Signal recognition particle 9 kDa protein (C6T288) in Glycine max

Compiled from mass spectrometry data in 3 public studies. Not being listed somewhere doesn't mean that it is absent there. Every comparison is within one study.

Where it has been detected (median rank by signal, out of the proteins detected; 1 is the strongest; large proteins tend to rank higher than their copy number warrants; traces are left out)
- seed — #1300 of 3500 (1 study)
- alternative protein food — #1900 of 4300 (1 study)
- leaf — #3400 of 7200 (1 study)